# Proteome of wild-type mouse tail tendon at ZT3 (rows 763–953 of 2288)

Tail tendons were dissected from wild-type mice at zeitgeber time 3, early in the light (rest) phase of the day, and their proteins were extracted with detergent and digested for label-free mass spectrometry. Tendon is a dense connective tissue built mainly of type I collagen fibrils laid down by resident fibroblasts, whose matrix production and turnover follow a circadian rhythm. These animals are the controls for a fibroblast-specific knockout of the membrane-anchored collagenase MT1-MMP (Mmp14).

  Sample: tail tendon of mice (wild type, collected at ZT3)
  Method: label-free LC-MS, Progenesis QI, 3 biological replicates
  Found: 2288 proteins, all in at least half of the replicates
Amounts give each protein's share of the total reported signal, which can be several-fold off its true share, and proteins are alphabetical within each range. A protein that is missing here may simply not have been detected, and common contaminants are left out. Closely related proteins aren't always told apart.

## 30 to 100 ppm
  Acaa1a, 3-ketoacyl-CoA thiolase A, peroxisomal [Q921H8]
  Actr1b, Beta-centractin [Q8R5C5]
  Actr2, Actin-related protein 2 [P61161]
  Add2, Beta-adducin [Q9QYB8]
  Adh5, Alcohol dehydrogenase class-3 [P28474]
  Aimp1, Aminoacyl tRNA synthase complex-interacting multifunctional protein 1 [P31230]
  Akr1b1, Aldo-keto reductase family 1 member B1 [P45376]
  Aldh18a1, Putative uncharacterized protein [Q3TWN8]
  Aldh1l2, Mitochondrial 10-formyltetrahydrofolate dehydrogenase [Q8K009]
  Aldh3b1, Aldehyde dehydrogenase family 3 member B1 [Q80VQ0]
  Aldh6a1, Methylmalonate-semialdehyde/malonate-semialdehyde dehydrogenase [acylating], mitochondrial [Q9EQ20]
  Angptl7, Angiopoietin-related protein 7 [Q8R1Q3]
  Anxa8, Annexin A8 [O35640]
  Ap2b1, AP-2 complex subunit beta [Q9DBG3]
  Apoh, Beta-2-glycoprotein 1 [Q01339]
  Arf4, Putative uncharacterized protein [Q9DD04]
  Arhgap35, Glucocorticoid receptor DNA binding factor 1 [B2RTN5]
  Atp2b2, Plasma membrane calcium-transporting ATPase 2 [Q9R0K7]
  Atp5k, ATP synthase, H+ transporting, mitochondrial F1F0 complex, subunit e [Q5EBI8]
  Atp5po, ATP synthase peripheral stalk subunit OSCP, mitochondrial [Q9DB20]
  Blvrb, Flavin reductase (NADPH) [Q923D2]
  Cadps, Calcium-dependent secretion activator 1 [J3QJW3]
  Capn2, Calpain-2 catalytic subunit [O08529]
  Capzb, Putative uncharacterized protein [Q3TVK4]
  Cat, Catalase [P24270]
  Cct4, T-complex protein 1 subunit delta [P80315]
  Cd74, H-2 class II histocompatibility antigen gamma chain [P04441]
  Cd81, Tetraspanin [Q3UWG5]
  Cdc42bpb, Serine/threonine-protein kinase MRCK beta [Q7TT50]
  Cdh11, Putative uncharacterized protein [Q8C7Q6]
  Cfi, Complement factor I [Q61129]
  Col28a1, Collagen alpha-1(XXVIII) chain [Q2UY11]
  Copb2, Coatomer subunit beta' [O55029]
  Coq5, 2-methoxy-6-polyprenyl-1,4-benzoquinol methylase, mitochondrial [Q9CXI0]
  Coro1c, Coronin-1C [Q9WUM4]
  Cox4i1, Cytochrome c oxidase subunit 4 isoform 1, mitochondrial [A2RSV8]
  Cox5a, Cytochrome c oxidase subunit 5A, mitochondrial [P12787]
  Cox5b, Cytochrome c oxidase subunit 5B, mitochondrial [P19536]
  Cox7a2, Cytochrome c oxidase subunit 7A2, mitochondrial [P48771]
  Crbn, Protein cereblon [Q8C7D2]
  Crispld2, Cysteine-rich secretory protein LCCL domain-containing 2 [Q8BZQ2]
  Cryab, Alpha-crystallin B chain [P23927]
  Csf1r, Receptor protein-tyrosine kinase [Q3U4N8]
  Ctnna1, Catenin alpha-1 [P26231]
  Cyb5a, Cytochrome b5 [P56395]
  Cybb, Putative uncharacterized protein [Q3TVP4]
  Cyp4a12a, Cytochrome P450 4A12A [Q91WL5]
  D1Pas1, Putative ATP-dependent RNA helicase Pl10 [P16381]
  Ddah2, Putative hydrolase DDAH2 [Q99LD8]
  Ddx3x, ATP-dependent RNA helicase DDX3X [Q62167]
  Decr1, 2,4-dienoyl-CoA reductase [(3E)-enoyl-CoA-producing], mitochondrial [Q9CQ62]
  Dlat, Dihydrolipoyllysine-residue acetyltransferase component of pyruvate dehydrogenase complex, mitochondrial [Q8BMF4]
  Dnm1, Dynamin-1 [P39053]
  Dzip1, Cilium assembly protein DZIP1 [Q8BMD2]
  Ecm1, Extracellular matrix protein 1 [Q61508]
  Eef1d, Elongation factor 1-delta [Q80T06]
  Emilin1, EMILIN-1 [Q99K41]
  Epha2, Ephrin type-A receptor 2 [Q03145]
  Ephb2, Ephrin type-B receptor 2 [P54763]
  Eps15l1, Epidermal growth factor receptor substrate 15-like 1 [Q60902]
  Esd, S-formylglutathione hydrolase [H3BKH6]
  Esyt2, Extended synaptotagmin-2 [Q3TZZ7]
  Etfb, Electron transfer flavoprotein subunit beta [Q9DCW4]
  Fam208b, Protein FAM208B [F208B_MOUSE]
  Fbln1, Fibulin-1 [Q08879]
  Fcgbp, Protein Fcgbp [E9Q0B5]
  Fmnl2, Formin-like protein 2 [F8VPR2]
  Fstl1, Follistatin-related protein 1 [Q62356]
  Fus, RNA-binding protein FUS [P56959]
  gag, human endogenous retrovirus K endopeptidase [Q61213]
  Gdi1, Rab GDP dissociation inhibitor alpha [P50396]
  Gm10036, Protein Gm10036 [E9PYL9]
  Gm10250 [G3X9L6]
  Gm10653, Small ribosomal subunit protein uS5 [Q3V2B9]
  Gm13033, EGF-like domain-containing protein [Q3UQR6]
  Gm21974, Protein Gm21974 [F6W3F3]
  Gnas, Guanine nucleotide-binding protein G(s) subunit alpha isoforms XLas [Q6R0H7]
  Gng12, Guanine nucleotide-binding protein subunit gamma [A0A0N4SVT3]
  Gstm2, Glutathione S-transferase Mu 2 [P15626]
  Gstm5, Glutathione S-transferase Mu 5 [P48774]
  Gstm7, Gstm7 protein [Q6PJ91]
  Gucy1b1, Guanylate cyclase soluble subunit beta-1 [O54865]
  H2afy2, Core histone macro-H2A [Q8BP16]
  Hnrnpa0, Heterogeneous nuclear ribonucleoprotein A0 [Q9CX86]
  Hnrnpa1, Heterogeneous nuclear ribonucleoprotein A1 [P49312]
  Hnrnpd, Heterogeneous nuclear ribonucleoprotein D0 [Q60668]
  Hnrnpf, Heterogeneous nuclear ribonucleoprotein F [Q9Z2X1]
  Hrg, Histidine-rich glycoprotein [A0A0R4J039]
  Hsd17b10, 3-hydroxyacyl-CoA dehydrogenase type-2 [O08756]
  Hspe1, 10 kDa heat shock protein, mitochondrial [Q4KL76]
  Hsph1, Heat shock protein 105 kDa [Q61699]
  Hyou1, Hypoxia up-regulated protein 1 [Q9JKR6]
  Iap, IgE-binding protein [P03975]
  Itga6, Integrin alpha-6 [Q61739]
  Itga9, Integrin alpha-9 [B8JK39]
  Kdm5c, Lysine-specific demethylase 5C [P41230]
  Kiaa0196, WASH complex subunit strumpellin [STRUM_MOUSE]
  Kpnb1, Importin subunit beta-1 [P70168]
  LC, MAb 44B1 light chain [A0A0E4B213]
  Ldb3, LIM domain-binding protein 3 [E9PYJ9]
  Loxl1, Lysyl oxidase homolog 1 [A0A0R4J0Q4]
  Lrrc47, Leucine-rich repeat-containing protein 47 [E9PV22]
  Manf, Mesencephalic astrocyte-derived neurotrophic factor [Q9CXI5]
  Map1a, Microtubule-associated protein 1A [Q9QYR6]
  Mapk3, Mitogen-activated protein kinase [A0A0U1RPX4]
  Mb, Myoglobin [P04247]
  Mfsd10, Major facilitator superfamily domain-containing protein 10 [Q9D2V8]
  Mta2, Metastasis-associated protein MTA2 [Q9R190]
  Mthfd1l, Monofunctional C1-tetrahydrofolate synthase, mitochondrial [Q3V3R1]
  Mutyh, Putative uncharacterized protein [Q3U0J6]
  Mybbp1a, Myb-binding protein 1A [Q7TPV4]
  Myl12a, Myosin, light chain 12A, regulatory, non-sarcomeric [Q6ZWQ9]
  Myl12b, Myosin regulatory light chain 12B [Q3THE2]
  Myl9, Myosin regulatory light polypeptide 9 [Q9CQ19]
  Mylk, Myosin light chain kinase, smooth muscle [Q6PDN3]
  Myo1b, Unconventional myosin-Ib [P46735]
  Myo1d, Unconventional myosin-Id [Q5SYD0]
  Myo6, Myosin VI [B2RWR8]
  Myo7a, Unconventional myosin-VIIa [P97479]
  Nars1, Asparagine--tRNA ligase, cytoplasmic [Q8BP47]
  Nckap1, Nckap1 protein [A1L0U6]
  Ndufa5, NADH dehydrogenase [ubiquinone] 1 alpha subcomplex subunit 5 [Q9CPP6]
  Ndufv1, NADH dehydrogenase [ubiquinone] flavoprotein 1, mitochondrial [Q91YT0]
  Nfix, Nuclear factor 1 [Q3TYK3]
  Nomo1, BOS complex subunit NOMO1 [Q6GQT9]
  Obscn, Obscurin [F6TJX7]
  Ogt, UDP-N-acetylglucosamine--peptide N-acetylglucosaminyltransferase 110 kDa subunit [Q8CGY8]
  Opa1, Dynamin-like GTPase OPA1, mitochondrial [P58281]
  Pacsin2, Protein kinase C and casein kinase substrate in neurons protein 2 [Q9WVE8]
  Parp3, Protein mono-ADP-ribosyltransferase PARP3 [Q3ULW8]
  Pck2, Phosphoenolpyruvate carboxykinase [A0A0R4J0G0]
  Pdcd6ip, MKIAA1375 protein [Q6ZPS9]
  Pon2, Serum paraoxonase/arylesterase 2 [Q62086]
  Ppp1cc, Serine/threonine-protein phosphatase [A0A0G2JFF1]
  Ppp2cb, Serine/threonine-protein phosphatase 2A catalytic subunit beta isoform [P62715]
  Psmc2, Putative uncharacterized protein [Q3UIH5]
  Psmc5, 26S proteasome regulatory subunit 8 [P62196]
  Psme1, Proteasome activator complex subunit 1 [P97371]
  Ptgfrn, Prostaglandin F2 receptor negative regulator [Q9WV91]
  Q3U193, Uncharacterized protein
  Q3UE11, Procollagen-lysine,2-oxoglutarate 5-dioxygenase 1
  Q8C7E8, Uncharacterized protein
  Rab11a, Ras-related protein Rab-11A [P62492]
  Rab14, Ras-related protein Rab-14 [Q91V41]
  Rab7, Ras-related protein Rab-7a [Q4FJQ0]
  Rab9, MCG116026, isoform CRA_a [Q0PD48]
  Rad18, E3 ubiquitin-protein ligase RAD18 [W4VSP9]
  Rap1b, Ras-related protein Rap-1b [Q99JI6]
  Rcn1, Reticulocalbin-1 [Q05186]
  Rpl15, Ribosomal protein L15 [Q3U7D2]
  Rpl17, Large ribosomal subunit protein uL22 [Q9CPR4]
  Rpl30, Rpl30 protein [Q5PR15]
  Rpl5, Large ribosomal subunit protein uL18 [P47962]
  Rpl7, Putative uncharacterized protein [Q3UBI6]
  Rpn2, Dolichyl-diphosphooligosaccharide--protein glycosyltransferase subunit 2 [A2ACG7]
  Rps11, 40S ribosomal protein S11 [Q3UC02]
  Rps12, Small ribosomal subunit protein eS12 [P63323]
  Rps3a1, 40S ribosomal protein S3a [Q3U5P8]
  Rps6, 40S ribosomal protein S6 [Q5BLK1]
  Rtcb, RNA-splicing ligase RtcB homolog [Q99LF4]
  S100a13, Protein S100-A13 [A0A0A0MQ90]
  Sars, Serine--tRNA ligase, cytoplasmic [Q8C483]
  Sec23ip, Sec23ip protein [A0AUN0]
  Sel1l, Protein sel-1 homolog 1 [Q9Z2G6]
  Septin10, Septin-10 [Q8C650]
  Septin8, Septin-8 [Q8CHH9]
  Serpind1, Heparin cofactor 2 [P49182]
  Sh3bgrl, SH3 domain-binding glutamic acid-rich-like protein [Q3U9A8]
  Sh3gl3, Endophilin-A3 [A0A0R4J0B8]
  Skic8, Superkiller complex protein 8 [A0MNP4]
  Slc25a3, Phosphate carrier protein, mitochondrial [MPCP_MOUSE]
  Smc3, Structural maintenance of chromosomes protein [Q1HL32]
  Snrpd3, Small nuclear ribonucleoprotein Sm D3 [P62320]
  Snx2, Sorting nexin-2 [Q9CWK8]
  Snx5, Sorting nexin-5 [Q9D8U8]
  Srsf2, Putative uncharacterized protein [Q8C671]
  Tmed4, Transmembrane emp24 domain-containing protein 4 [Q8R1V4]
  Tmed9, Putative uncharacterized protein [Q3TFU8]
  Tppp3, Tppp3 protein [Q1JPR8]
  Trip11, Thyroid hormone receptor interactor 11 [B2RY51]
  Uba1y, Ubiquitin-like modifier-activating enzyme 1 Y [P31254]
  Ube2l3, Ubiquitin-conjugating enzyme E2 L3 [P68037]
  Ube2n, Ubiquitin-conjugating enzyme E2 N [A2RTT4]
  Ugdh, UDP-glucose 6-dehydrogenase [O70475]
  Usp5, Ubiquitin carboxyl-terminal hydrolase 5 [Q3U4W8]
  Vapa, Vesicle-associated membrane protein-associated protein A [Q9WV55]
  Vdac2, Non-selective voltage-gated ion channel VDAC2 [Q60930]
  Vwa5a, von Willebrand factor A domain-containing protein 5A [Q99KC8]
  Ywhab, 14-3-3 protein beta/alpha [Q9CQV8]
  Ywhaq, 14-3-3 protein theta [P68254]
  Zfp770, Zinc finger protein 770 [B2RPX9]